**Rattus norvegicus Uqcrb (Cytochrome b-c1 complex subunit 7)**

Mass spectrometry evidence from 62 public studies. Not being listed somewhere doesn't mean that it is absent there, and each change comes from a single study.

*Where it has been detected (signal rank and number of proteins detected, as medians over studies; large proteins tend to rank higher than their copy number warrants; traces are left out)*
* glomerulus: rank 31 of 6200 (1 study)
* kidney tubules: rank 35 of 5900 (1 study)
* atrial cardiomyocytes: rank 83 of 4400 (1 study)
* heart: rank 110 of 4300 (8 studies, middle half 60 to 160)
* left ventricle: rank 140 of 5400 (1 study)
* cerebral cortex: rank 140 of 3900 (1 study)
* right ventricle: rank 160 of 5300 (1 study)
* cerebellar white matter: rank 150 of 4900 (1 study)
* cerebellum molecular layer: rank 180 of 5100 (1 study)
* kidney: rank 210 of 6200 (4 studies, 110 to 630)
* frontal cortex: rank 200 of 4800 (1 study)
* right atrium: rank 260 of 5700 (1 study)
* heart left ventricle: rank 220 of 3400 (3 studies, 68 to 240)
* spermatocytes: rank 260 of 4300 (1 study)
* left atrium: rank 300 of 5600 (1 study)
* plantaris muscle: rank 150 of 1100 (1 study)
* hippocampus: rank 350 of 4000 (7 studies, 220 to 830)
* spinal cord: rank 480 of 6700 (2 studies, 440 to 520)
* tibialis anterior muscle: rank 150 of 640 (1 study)
* nucleus accumbens: rank 470 of 5900 (2 studies, 380 to 570)
* visual cortex: rank 280 of 1900 (1 study)
* Sertoli cells: rank 420 of 4400 (1 study)
* spermatids: rank 430 of 4200 (1 study)
* brain: rank 370 of 3000 (4 studies, 140 to 880)
* bone marrow mesenchymal stromal cells: rank 640 of 7300 (1 study)
* skeletal muscle: rank 480 of 3400 (1 study)
* cardiomyocytes: rank 560 of 4700 (2 studies, 97 to 1000)
* colon: rank 350 of 1800 (1 study)
* liver: rank 620 of 3500 (5 studies, 210 to 1100)
* retina: rank 200 of 350 (1 study)
* testis: rank 810 of 4400 (2 studies, 350 to 1300)
* medial prefrontal cortex: rank 830 of 4500 (1 study)
* cardiomyocyte-neuron co-culture: rank 620 of 2500 (1 study)
* lung: rank 1100 of 7600 (2 studies, 680 to 1500)
* prostate: rank 800 of 3900 (1 study)
* liver microtissues: rank 440 of 880 (1 study)
* primitive heart tube: rank 1300 of 7100 (1 study)
* cochlea: rank 760 of 2000 (1 study)
* PC12 cells: rank 1200 of 3600 (1 study)
* heart primordium: rank 1700 of 7200 (1 study)
* INS-1E cells: rank 2300 of 10000 (1 study)
* biotube graft: rank 970 of 1600 (1 study)
* trigeminal ganglion: rank 1800 of 4800 (1 study)
* thymus: rank 1600 of 3800 (1 study)
* neurointermediate lobe of pituitary: rank 3500 of 7400 (2 studies, 1500 to 5400)

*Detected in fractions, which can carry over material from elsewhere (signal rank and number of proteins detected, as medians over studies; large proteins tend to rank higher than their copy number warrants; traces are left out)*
* kidney, mitochondria: rank 54 of 810 (1 study)
* right ventricle, mitochondria: rank 130 of 2500 (1 study)
* L6 myoblasts, membranes: rank 270 of 6200 (1 study)
* heart, mitochondria: rank 100 of 790 (1 study)
* liver, microsomes: rank 440 of 5400 (1 study)
* INS-1E cells, nucleus: rank 1300 of 9300 (1 study)
* INS-1E cells, membranes: rank 2000 of 9300 (1 study)

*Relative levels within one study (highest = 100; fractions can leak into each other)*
* left ventricle 100, right ventricle 74, left atrium 29, right atrium 24
* kidney 100, skeletal muscle 99, testis 32, lung 25
* kidney 100, brain 76, liver 59, testis 27
* fractions of INS-1E cells: nucleus 100, whole 32, membranes 30

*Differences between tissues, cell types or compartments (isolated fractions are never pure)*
* Rattus norvegicus INS-1E cells; nucleus vs total lysate: 2.7x higher (n=3)
* Rattus norvegicus; kidney vs liver: 1.5x higher (n=3)
* Rattus norvegicus; tubules vs glomeruli, after ex vivo perifusion: 1.8x higher (n=3)
* heart tissue of rats; left atrium vs left ventricle: 3.5x lower (n=3)
* Rattus norvegicus; lung vs kidney: 4.3x lower (n=4)
* heart tissue of rats; right atrium vs right ventricle: 2.6x lower (n=3)
* Rattus norvegicus; testis vs kidney: 3x lower (n=4)
* Rattus norvegicus; testis vs liver: 1.9x lower (n=3)